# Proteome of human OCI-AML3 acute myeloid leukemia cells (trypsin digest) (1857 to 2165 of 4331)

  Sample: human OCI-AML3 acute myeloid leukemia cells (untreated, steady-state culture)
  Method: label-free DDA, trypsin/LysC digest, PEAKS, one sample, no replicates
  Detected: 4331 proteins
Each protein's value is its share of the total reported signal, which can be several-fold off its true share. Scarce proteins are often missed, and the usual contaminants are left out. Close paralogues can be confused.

| gene name | protein id | name | abundance (ppm) |
| --- | --- | --- | --- |
| WASHC4 | Q2M389 | WASH complex subunit 4 | 35 |
| PNPO | Q9NVS9 | Pyridoxine-5'-phosphate oxidase | 35 |
| RABL6 | Q3YEC7 | Rab-like protein 6 | 35 |
| ARHGAP30 | Q7Z6I6 | Rho GTPase-activating protein 30 | 35 |
| MAP1S | Q66K74 | Microtubule-associated protein 1S | 35 |
| PPP4R2 | Q9NY27 | Serine/threonine-protein phosphatase 4 regulatory subunit 2 | 35 |
| IK | Q13123 | Protein Red | 35 |
| KAT7 | O95251 | Histone acetyltransferase KAT7 | 35 |
| HGS | O14964 | Hepatocyte growth factor-regulated tyrosine kinase substrate | 35 |
| NT5E | P21589 | 5'-nucleotidase | 35 |
| FOXK1 | P85037 | Forkhead box protein K1 | 35 |
| CSTF2 | P33240 | Cleavage stimulation factor subunit 2 | 35 |
| GNB4 | Q9HAV0 | Guanine nucleotide-binding protein subunit beta-4 | 35 |
| YARS2 | Q9Y2Z4 | Tyrosine--tRNA ligase, mitochondrial | 35 |
| CD2AP | Q9Y5K6 | CD2-associated protein | 35 |
| PSME3IP1 | Q9GZU8 | PSME3-interacting protein | 35 |
| UROD | P06132 | Uroporphyrinogen decarboxylase | 35 |
| FTO | Q9C0B1 | Alpha-ketoglutarate-dependent dioxygenase FTO | 35 |
| AGA | P20933 | N(4)-(beta-N-acetylglucosaminyl)-L-asparaginase | 35 |
| BUD13 | Q9BRD0 | BUD13 homolog | 35 |
| PRMT5 | O14744 | Protein arginine N-methyltransferase 5 | 35 |
| XRN1 | Q8IZH2 | 5'-3' exoribonuclease 1 | 35 |
| SERPINB8 | P50452 | Serpin B8 | 35 |
| NDUFB11 | Q9NX14 | NADH dehydrogenase [ubiquinone] 1 beta subcomplex subunit 11, mitochondrial | 35 |
| GRWD1 | Q9BQ67 | Glutamate-rich WD repeat-containing protein 1 | 35 |
| MRPL45 | Q9BRJ2 | Large ribosomal subunit protein mL45 | 35 |
| PRKAR2B | P31323 | cAMP-dependent protein kinase type II-beta regulatory subunit | 34 |
| SCARB1 | Q8WTV0 | Scavenger receptor class B member 1 | 34 |
| GOLGA3 | Q08378 | Golgin subfamily A member 3 | 34 |
| TUBGCP2 | Q9BSJ2 | Gamma-tubulin complex component 2 | 34 |
| CMPK2 | Q5EBM0 | UMP-CMP kinase 2, mitochondrial | 34 |
| AAAS | Q9NRG9 | Aladin | 34 |
| ADPRS | Q9NX46 | ADP-ribosylhydrolase ARH3 | 34 |
| ALG3 | Q92685 | Dol-P-Man:Man(5)GlcNAc(2)-PP-Dol alpha-1,3-mannosyltransferase | 34 |
| BPNT1 | O95861 | 3'(2'),5'-bisphosphate nucleotidase 1 | 34 |
| HTATSF1 | O43719 | 17S U2 SnRNP complex component HTATSF1 | 34 |
| ISYNA1 | Q9NPH2 | Inositol-3-phosphate synthase 1 | 34 |
| GPX4 | P36969 | Phospholipid hydroperoxide glutathione peroxidase GPX4 | 34 |
| QRICH1 | Q2TAL8 | Transcriptional regulator QRICH1 | 34 |
| DTD1 | Q8TEA8 | D-aminoacyl-tRNA deacylase 1 | 34 |
| PIN1 | Q13526 | Peptidyl-prolyl cis-trans isomerase NIMA-interacting 1 | 34 |
| AGK | Q53H12 | Acylglycerol kinase, mitochondrial | 34 |
| ENOPH1 | Q9UHY7 | Enolase-phosphatase E1 | 34 |
| SUGP1 | Q8IWZ8 | SURP and G-patch domain-containing protein 1 | 34 |
| PIGT | Q969N2 | GPI-anchor transamidase component PIGT | 34 |
| ATP6V1D | Q9Y5K8 | V-type proton ATPase subunit D | 34 |
| NRBP1 | Q9UHY1 | Nuclear receptor-binding protein | 34 |
| DHX33 | Q9H6R0 | ATP-dependent RNA helicase DHX33 | 34 |
| CSTF2T | Q9H0L4 | Cleavage stimulation factor subunit 2 tau variant | 34 |
| IRGQ | Q8WZA9 | Immunity-related GTPase family Q protein | 34 |
| BRK1 | Q8WUW1 | Protein BRICK1 | 34 |
| MRPL39 | Q9NYK5 | Large ribosomal subunit protein mL39 | 34 |
| UNC93B1 | Q9H1C4 | Protein unc-93 homolog B1 | 34 |
| PTRHD1 | Q6GMV3 | Putative peptidyl-tRNA hydrolase PTRHD1 | 34 |
| FUNDC2 | Q9BWH2 | FUN14 domain-containing protein 2 | 33 |
| ALDH2 | P05091 | Aldehyde dehydrogenase, mitochondrial | 33 |
| RECK | O95980 | Reversion-inducing cysteine-rich protein with Kazal motifs | 33 |
| NDC80 | O14777 | Kinetochore protein NDC80 homolog | 33 |
| ARHGAP25 | P42331 | Rho GTPase-activating protein 25 | 33 |
| ACBD3 | Q9H3P7 | Golgi resident protein GCP60 | 33 |
| STX7 | O15400 | Syntaxin-7 | 33 |
| EIF1AX | P47813 | Eukaryotic translation initiation factor 1A, X-chromosomal | 33 |
| PPP1R2 | P41236 | Protein phosphatase inhibitor 2 | 33 |
| GIPC1 | O14908 | PDZ domain-containing protein GIPC1 | 33 |
| FAH | P16930 | Fumarylacetoacetase | 33 |
| DENR | O43583 | Density-regulated protein | 33 |
| POLR2I | P36954 | DNA-directed RNA polymerase II subunit RPB9 | 33 |
| HNRNPR | O43390 | Heterogeneous nuclear ribonucleoprotein R | 33 |
| MFN2 | O95140 | Mitofusin-2 | 33 |
| POLR2L | P62875 | DNA-directed RNA polymerases I, II, and III subunit RPABC5 | 33 |
| TRIM65 | Q6PJ69 | E3 ubiquitin-protein ligase TRIM65 | 33 |
| YME1L1 | Q96TA2 | ATP-dependent zinc metalloprotease YME1L1 | 33 |
| LYST | Q99698 | Lysosomal-trafficking regulator | 33 |
| PSMD7 | P51665 | 26S proteasome non-ATPase regulatory subunit 7 | 33 |
| TNPO1 | Q92973 | Transportin-1 | 33 |
| CCDC12 | Q8WUD4 | Coiled-coil domain-containing protein 12 | 33 |
| DDRGK1 | Q96HY6 | DDRGK domain-containing protein 1 | 33 |
| PSMB3 | P49720 | Proteasome subunit beta type-3 | 33 |
| RNF214 | Q8ND24 | RING finger protein 214 | 33 |
| PRKACA | P17612 | cAMP-dependent protein kinase catalytic subunit alpha | 33 |
| NCLN | Q969V3 | BOS complex subunit NCLN | 33 |
| WAPL | Q7Z5K2 | Wings apart-like protein homolog | 33 |
| IKBKG | Q9Y6K9 | NF-kappa-B essential modulator | 32 |
| COX7C | P15954 | Cytochrome c oxidase subunit 7C, mitochondrial | 32 |
| RDX | P35241 | Radixin | 32 |
| CCDC124 | Q96CT7 | Coiled-coil domain-containing protein 124 | 32 |
| MAPRE2 | Q15555 | Microtubule-associated protein RP/EB family member 2 | 32 |
| NDUFS4 | O43181 | NADH dehydrogenase [ubiquinone] iron-sulfur protein 4, mitochondrial | 32 |
| CMSS1 | Q9BQ75 | Protein CMSS1 | 32 |
| MLH1 | P40692 | DNA mismatch repair protein Mlh1 | 32 |
| ASL | P04424 | Argininosuccinate lyase | 32 |
| MRPS23 | Q9Y3D9 | Small ribosomal subunit protein mS23 | 32 |
| SLC29A1 | Q99808 | Equilibrative nucleoside transporter 1 | 32 |
| REPIN1 | Q9BWE0 | DNA-binding protein REPIN1 | 32 |
| UBA7 | P41226 | Ubiquitin-like modifier-activating enzyme 7 | 32 |
| VTA1 | Q9NP79 | Vacuolar protein sorting-associated protein VTA1 homolog | 32 |
| DPM1 | O60762 | Dolichol-phosphate mannosyltransferase subunit 1 | 32 |
| NOL9 | Q5SY16 | Polynucleotide 5'-hydroxyl-kinase NOL9 | 32 |
| PML | P29590 | Protein PML | 32 |
| CXXC1 | Q9P0U4 | CXXC-type zinc finger protein 1 | 32 |
| LEO1 | Q8WVC0 | RNA polymerase-associated protein LEO1 | 32 |
| IRF3 | Q14653 | Interferon regulatory factor 3 | 32 |
| PIN4 | Q9Y237 | Peptidyl-prolyl cis-trans isomerase NIMA-interacting 4 | 32 |
| DNAJB12 | Q9NXW2 | DnaJ homolog subfamily B member 12 | 32 |
| SKIC3 | Q6PGP7 | Superkiller complex protein 3 | 32 |
| THOC3 | Q96J01 | THO complex subunit 3 | 31 |
| NENF | Q9UMX5 | Neudesin | 31 |
| SNAP29 | O95721 | Synaptosomal-associated protein 29 | 31 |
| CHMP7 | Q8WUX9 | Charged multivesicular body protein 7 | 31 |
| NUBP2 | Q9Y5Y2 | Cytosolic Fe-S cluster assembly factor NUBP2 | 31 |
| FKBP15 | Q5T1M5 | FK506-binding protein 15 | 31 |
| APIP | Q96GX9 | Methylthioribulose-1-phosphate dehydratase | 31 |
| TMED3 | Q9Y3Q3 | Transmembrane emp24 domain-containing protein 3 | 31 |
| MRPS2 | Q9Y399 | Small ribosomal subunit protein uS2m | 31 |
| NUB1 | Q9Y5A7 | NEDD8 ultimate buster 1 | 31 |
| DUS3L | Q96G46 | tRNA-dihydrouridine(47) synthase [NAD(P)(+)]-like | 31 |
| TAF10 | Q12962 | Transcription initiation factor TFIID subunit 10 | 31 |
| IRAG2 | Q12912 | Inositol 1,4,5-triphosphate receptor associated 2 | 31 |
| EMC1 | Q8N766 | ER membrane protein complex subunit 1 | 31 |
| PPP1R18 | Q6NYC8 | Phostensin | 31 |
| WDR44 | Q5JSH3 | WD repeat-containing protein 44 | 31 |
| BAG6 | P46379 | Large proline-rich protein BAG6 | 31 |
| DDX41 | Q9UJV9 | Probable ATP-dependent RNA helicase DDX41 | 31 |
| FAR1 | Q8WVX9 | Fatty acyl-CoA reductase 1 | 31 |
| RING1 | Q06587 | E3 ubiquitin-protein ligase RING1 | 31 |
| PHAX | Q9H814 | Phosphorylated adapter RNA export protein | 31 |
| DCTN3 | O75935 | Dynactin subunit 3 | 31 |
| UTP3 | Q9NQZ2 | Something about silencing protein 10 | 31 |
| SMNDC1 | O75940 | Survival of motor neuron-related-splicing factor 30 | 31 |
| ECPAS | Q5VYK3 | Proteasome adapter and scaffold protein ECM29 | 31 |
| SNRPGP15 | A8MWD9 | Putative small nuclear ribonucleoprotein G-like protein 15 | 31 |
| TRMT1L | Q7Z2T5 | tRNA (guanine(27)-N(2))-dimethyltransferase | 31 |
| VAC14 | Q08AM6 | Protein VAC14 homolog | 31 |
| ARID3A | Q99856 | AT-rich interactive domain-containing protein 3A | 31 |
| ARAP1 | Q96P48 | Arf-GAP with Rho-GAP domain, ANK repeat and PH domain-containing protein 1 | 31 |
| ERC1 | Q8IUD2 | ELKS/Rab6-interacting/CAST family member 1 | 31 |
| ARID1A | O14497 | AT-rich interactive domain-containing protein 1A | 30 |
| UTP25 | Q68CQ4 | U3 small nucleolar RNA-associated protein 25 homolog | 30 |
| MED17 | Q9NVC6 | Mediator of RNA polymerase II transcription subunit 17 | 30 |
| NUCB1 | Q02818 | Nucleobindin-1 | 30 |
| CPM | P14384 | Carboxypeptidase M | 30 |
| COQ5 | Q5HYK3 | 2-methoxy-6-polyprenyl-1,4-benzoquinol methylase, mitochondrial | 30 |
| SMYD5 | Q6GMV2 | Protein-lysine N-trimethyltransferase SMYD5 | 30 |
| PURB | Q96QR8 | Transcriptional regulator protein Pur-beta | 30 |
| GTF2F2 | P13984 | General transcription factor IIF subunit 2 | 30 |
| EPHB3 | P54753 | Ephrin type-B receptor 3 | 30 |
| PTCD3 | Q96EY7 | Small ribosomal subunit protein mS39 | 30 |
| NDUFA3 | O95167 | NADH dehydrogenase [ubiquinone] 1 alpha subcomplex subunit 3 | 30 |
| PLCB2 | Q00722 | 1-phosphatidylinositol 4,5-bisphosphate phosphodiesterase beta-2 | 30 |
| RAB5B | P61020 | Ras-related protein Rab-5B | 30 |
| EXOSC2 | Q13868 | Exosome complex component RRP4 | 30 |
| ERLIN1 | O75477 | Erlin-1 | 30 |
| NDUFAF4 | Q9P032 | NADH dehydrogenase [ubiquinone] 1 alpha subcomplex assembly factor 4 | 30 |
| ZDHHC3 | Q9NYG2 | Palmitoyltransferase ZDHHC3 | 30 |
| SNX17 | Q15036 | Sorting nexin-17 | 30 |
| HIBCH | Q6NVY1 | 3-hydroxyisobutyryl-CoA hydrolase, mitochondrial | 30 |
| SIPA1 | Q96FS4 | Signal-induced proliferation-associated protein 1 | 30 |
| DOCK5 | Q9H7D0 | Dedicator of cytokinesis protein 5 | 29 |
| AFG2A | Q8NB90 | ATPase family gene 2 protein homolog A | 29 |
| NDUFB5 | O43674 | NADH dehydrogenase [ubiquinone] 1 beta subcomplex subunit 5, mitochondrial | 29 |
| PTPN1 | P18031 | Tyrosine-protein phosphatase non-receptor type 1 | 29 |
| DIDO1 | Q9BTC0 | Death-inducer obliterator 1 | 29 |
| TMED10 | P49755 | Transmembrane emp24 domain-containing protein 10 | 29 |
| ISOC2 | Q96AB3 | Isochorismatase domain-containing protein 2 | 29 |
| PBDC1 | Q9BVG4 | Protein PBDC1 | 29 |
| NAGA | P17050 | Alpha-N-acetylgalactosaminidase | 29 |
| ABI1 | Q8IZP0 | Abl interactor 1 | 29 |
| GABARAPL1 | Q9H0R8 | Gamma-aminobutyric acid receptor-associated protein-like 1 | 29 |
| BCAT2 | O15382 | Branched-chain-amino-acid aminotransferase, mitochondrial | 29 |
| PRPS2 | P11908 | Ribose-phosphate pyrophosphokinase 2 | 29 |
| XPOT | O43592 | Exportin-T | 29 |
| HMGCS1 | Q01581 | Hydroxymethylglutaryl-CoA synthase, cytoplasmic | 29 |
| VPS33B | Q9H267 | Vacuolar protein sorting-associated protein 33B | 29 |
| VPS11 | Q9H270 | Vacuolar protein sorting-associated protein 11 homolog | 29 |
| BAZ2A | Q9UIF9 | Bromodomain adjacent to zinc finger domain protein 2A | 29 |
| EIF1AD | Q8N9N8 | Probable RNA-binding protein EIF1AD | 29 |
| TIMM10 | P62072 | Mitochondrial import inner membrane translocase subunit Tim10 | 29 |
| ROCK1 | Q13464 | Rho-associated protein kinase 1 | 29 |
| CFD | P00746 | Complement factor D | 29 |
| WASF2 | Q9Y6W5 | Actin-binding protein WASF2 | 29 |
| PTPRE | P23469 | Receptor-type tyrosine-protein phosphatase epsilon | 29 |
| BOD1L1 | Q8NFC6 | Biorientation of chromosomes in cell division protein 1-like 1 | 29 |
| RNGTT | O60942 | mRNA-capping enzyme | 29 |
| ZEB2 | O60315 | Zinc finger E-box-binding homeobox 2 | 29 |
| PLXNA1 | Q9UIW2 | Plexin-A1 | 29 |
| MT1F | P04733 | Metallothionein-1F | 29 |
| NANS | Q9NR45 | N-acetylneuraminate-9-phosphate synthase | 29 |
| MBOAT7 | Q96N66 | Membrane-bound acylglycerophosphatidylinositol O-acyltransferase MBOAT7 | 29 |
| AUP1 | Q9Y679 | Lipid droplet-regulating VLDL assembly factor AUP1 | 29 |
| THUMPD3 | Q9BV44 | tRNA (guanine(6)-N(2))-methyltransferase THUMP3 | 29 |
| BTAF1 | O14981 | TATA-binding protein-associated factor 172 | 29 |
| ARMC1 | Q9NVT9 | Armadillo repeat-containing protein 1 | 28 |
| PAICS | P22234 | Bifunctional phosphoribosylaminoimidazole carboxylase/phosphoribosylaminoimidazole succinocarboxamide synthetase | 28 |
| ENY2 | Q9NPA8 | Transcription and mRNA export factor ENY2 | 28 |
| LTV1 | Q96GA3 | Protein LTV1 homolog | 28 |
| CADM1 | Q9BY67 | Cell adhesion molecule 1 | 28 |
| SUZ12 | Q15022 | Polycomb protein SUZ12 | 28 |
| GBF1 | Q92538 | Golgi-specific brefeldin A-resistance guanine nucleotide exchange factor 1 | 28 |
| EHMT1 | Q9H9B1 | Histone-lysine N-methyltransferase EHMT1 | 28 |
| DPP9 | Q86TI2 | Dipeptidyl peptidase 9 | 28 |
| RAB10 | P61026 | Ras-related protein Rab-10 | 28 |
| AHCYL1 | O43865 | S-adenosylhomocysteine hydrolase-like protein 1 | 28 |
| TMA16 | Q96EY4 | Translation machinery-associated protein 16 | 28 |
| PHF3 | Q92576 | PHD finger protein 3 | 28 |
| WTAP | Q15007 | Pre-mRNA-splicing regulator WTAP | 28 |
| CARHSP1 | Q9Y2V2 | Calcium-regulated heat-stable protein 1 | 28 |
| RDH11 | Q8TC12 | Retinol dehydrogenase 11 | 28 |
| DDX56 | Q9NY93 | Probable ATP-dependent RNA helicase DDX56 | 28 |
| C8orf82 | Q6P1X6 | UPF0598 protein C8orf82 | 28 |
| SIGLEC7 | Q9Y286 | Sialic acid-binding Ig-like lectin 7 | 28 |
| PWP1 | Q13610 | Periodic tryptophan protein 1 homolog | 28 |
| SPG21 | Q9NZD8 | Maspardin | 28 |
| PGRMC1 | O00264 | Membrane-associated progesterone receptor component 1 | 28 |
| HIKESHI | Q53FT3 | Protein Hikeshi | 28 |
| RBM34 | P42696 | RNA-binding protein 34 | 28 |
| NCBP3 | Q53F19 | Nuclear cap-binding protein subunit 3 | 28 |
| VKORC1L1 | Q8N0U8 | Vitamin K epoxide reductase complex subunit 1-like protein 1 | 28 |
| MGAT2 | Q10469 | Alpha-1,6-mannosyl-glycoprotein 2-beta-N-acetylglucosaminyltransferase | 28 |
| PIGS | Q96S52 | GPI-anchor transamidase component PIGS | 28 |
| CNOT3 | O75175 | CCR4-NOT transcription complex subunit 3 | 28 |
| NDUFS6 | O75380 | NADH dehydrogenase [ubiquinone] iron-sulfur protein 6, mitochondrial | 28 |
| IFIT1 | P09914 | Antiviral innate immune response effector IFIT1 | 28 |
| RRP8 | O43159 | Ribosomal RNA-processing protein 8 | 28 |
| WDR55 | Q9H6Y2 | WD repeat-containing protein 55 | 27 |
| EPN1 | Q9Y6I3 | Epsin-1 | 27 |
| SZRD1 | Q7Z422 | SUZ RNA-binding domain-containing | 27 |
| CEP41 | Q9BYV8 | Centrosomal protein of 41 kDa | 27 |
| MCCC2 | Q9HCC0 | Methylcrotonoyl-CoA carboxylase beta chain, mitochondrial | 27 |
| PAG1 | Q9NWQ8 | Phosphoprotein associated with glycosphingolipid-enriched microdomains 1 | 27 |
| NDUFS8 | O00217 | NADH dehydrogenase [ubiquinone] iron-sulfur protein 8, mitochondrial | 27 |
| TXNDC17 | Q9BRA2 | Thioredoxin domain-containing protein 17 | 27 |
| NOP16 | Q9Y3C1 | Nucleolar protein 16 | 27 |
| PEPD | P12955 | Xaa-Pro dipeptidase | 27 |
| APOE | P02649 | Apolipoprotein E | 27 |
| TFIP11 | Q9UBB9 | Tuftelin-interacting protein 11 | 27 |
| ACSF3 | Q4G176 | Malonate--CoA ligase ACSF3, mitochondrial | 27 |
| ALG1 | Q9BT22 | Chitobiosyldiphosphodolichol beta-mannosyltransferase | 27 |
| SCAMP1 | O15126 | Secretory carrier-associated membrane protein 1 | 27 |
| UAP1 | Q16222 | UDP-N-acetylhexosamine pyrophosphorylase | 27 |
| DHRS4 | Q9BTZ2 | Dehydrogenase/reductase SDR family member 4 | 27 |
| UBR5 | O95071 | E3 ubiquitin-protein ligase UBR5 | 27 |
| WDR75 | Q8IWA0 | WD repeat-containing protein 75 | 27 |
| TSC22D4 | Q9Y3Q8 | TSC22 domain family protein 4 | 27 |
| LEMD2 | Q8NC56 | LEM domain-containing protein 2 | 27 |
| DOHH | Q9BU89 | Deoxyhypusine hydroxylase | 27 |
| ERCC2 | P18074 | General transcription and DNA repair factor IIH helicase subunit XPD | 27 |
| BCKDHA | P12694 | 2-oxoisovalerate dehydrogenase subunit alpha, mitochondrial | 27 |
| DSCC1 | Q9BVC3 | Sister chromatid cohesion protein DCC1 | 27 |
| HDDC3 | Q8N4P3 | Guanosine-3',5'-bis(diphosphate) 3'-pyrophosphohydrolase MESH1 | 27 |
| TXLNG | Q9NUQ3 | Gamma-taxilin | 27 |
| NOTCH2 | Q04721 | Neurogenic locus notch homolog protein 2 | 27 |
| CHAF1A | Q13111 | Chromatin assembly factor 1 subunit A | 27 |
| DENND4A | Q7Z401 | C-myc promoter-binding protein | 27 |
| PFDN1 | O60925 | Prefoldin subunit 1 | 27 |
| SLC7A1 | P30825 | High affinity cationic amino acid transporter 1 | 27 |
| NCAPG2 | Q86XI2 | Condensin-2 complex subunit G2 | 27 |
| RABGGTB | P53611 | Geranylgeranyl transferase type-2 subunit beta | 27 |
| QTRT1 | Q9BXR0 | Queuine tRNA-ribosyltransferase catalytic subunit 1 | 27 |
| MAP2K3 | P46734 | Dual specificity mitogen-activated protein kinase kinase 3 | 27 |
| PFKM | P08237 | ATP-dependent 6-phosphofructokinase, muscle type | 27 |
| MRPL48 | Q96GC5 | Large ribosomal subunit protein mL48 | 27 |
| MRPL17 | Q9NRX2 | Large ribosomal subunit protein bL17m | 27 |
| OXSR1 | O95747 | Serine/threonine-protein kinase OSR1 | 27 |
| MPI | P34949 | Mannose-6-phosphate isomerase | 26 |
| CDC23 | Q9UJX2 | Cell division cycle protein 23 homolog | 26 |
| ESF1 | Q9H501 | ESF1 homolog | 26 |
| NDUFAB1 | O14561 | Acyl carrier protein, mitochondrial | 26 |
| MMAB | Q96EY8 | Corrinoid adenosyltransferase MMAB | 26 |
| TSFM | P43897 | Elongation factor Ts, mitochondrial | 26 |
| LAGE3 | Q14657 | EKC/KEOPS complex subunit LAGE3 | 26 |
| DBT | P11182 | Lipoamide acyltransferase component of branched-chain alpha-keto acid dehydrogenase complex, mitochondrial | 26 |
| PLCB3 | Q01970 | 1-phosphatidylinositol 4,5-bisphosphate phosphodiesterase beta-3 | 26 |
| CAMK2D | Q13557 | Calcium/calmodulin-dependent protein kinase type II subunit delta | 26 |
| TIMMDC1 | Q9NPL8 | Complex I assembly factor TIMMDC1, mitochondrial | 26 |
| INPPL1 | O15357 | Phosphatidylinositol 3,4,5-trisphosphate 5-phosphatase 2 | 26 |
| KRR1 | Q13601 | KRR1 small subunit processome component homolog | 26 |
| ATP2A3 | Q93084 | Sarcoplasmic/endoplasmic reticulum calcium ATPase 3 | 26 |
| NTMT1 | Q9BV86 | N-terminal Xaa-Pro-Lys N-methyltransferase 1 | 26 |
| STRN4 | Q9NRL3 | Striatin-4 | 26 |
| NELFE | P18615 | Negative elongation factor E | 26 |
| ANKFY1 | Q9P2R3 | Rabankyrin-5 | 26 |
| NSMCE3 | Q96MG7 | Non-structural maintenance of chromosomes element 3 homolog | 26 |
| PFKP | Q01813 | ATP-dependent 6-phosphofructokinase, platelet type | 26 |
| DOK3 | Q7L591 | Docking protein 3 | 26 |
| PAPSS1 | O43252 | Bifunctional 3'-phosphoadenosine 5'-phosphosulfate synthase 1 | 26 |
| UTP23 | Q9BRU9 | rRNA-processing protein UTP23 homolog | 26 |
| SMARCB1 | Q12824 | SWI/SNF-related matrix-associated actin-dependent regulator of chromatin subfamily B member 1 | 26 |
| GOPC | Q9HD26 | Golgi-associated PDZ and coiled-coil motif-containing protein | 26 |
| LSS | P48449 | Lanosterol synthase | 26 |
| CWC27 | Q6UX04 | Spliceosome-associated protein CWC27 homolog | 26 |
| RAB27A | P51159 | Ras-related protein Rab-27A | 26 |
| NEGR1 | Q7Z3B1 | Neuronal growth regulator 1 | 26 |
| SUGP2 | Q8IX01 | SURP and G-patch domain-containing protein 2 | 26 |
| ABHD11 | Q8NFV4 | sn-1-specific diacylglycerol lipase ABHD11 | 26 |
| TTC9C | Q8N5M4 | Tetratricopeptide repeat protein 9C | 26 |
| NOL8 | Q76FK4 | Nucleolar protein 8 | 26 |
| DIP2B | Q9P265 | Disco-interacting protein 2 homolog B | 25 |
| SCO1 | O75880 | Protein SCO1 homolog, mitochondrial | 25 |
| DCAF1 | Q9Y4B6 | DDB1- and CUL4-associated factor 1 | 25 |
| THBD | P07204 | Thrombomodulin | 25 |
| RFC4 | P35249 | Replication factor C subunit 4 | 25 |
| MGA | Q8IWI9 | MAX gene-associated protein | 25 |
| CARS2 | Q9HA77 | Probable cysteine--tRNA ligase, mitochondrial | 25 |
| PATL1 | Q86TB9 | Protein PAT1 homolog 1 | 25 |
| ARFGEF2 | Q9Y6D5 | Brefeldin A-inhibited guanine nucleotide-exchange protein 2 | 25 |
| SEH1L | Q96EE3 | Nucleoporin SEH1 | 25 |
| WDFY4 | Q6ZS81 | WD repeat- and FYVE domain-containing protein 4 | 25 |
| MRPL2 | Q5T653 | Large ribosomal subunit protein uL2m | 25 |
| LPCAT2 | Q7L5N7 | Lysophosphatidylcholine acyltransferase 2 | 25 |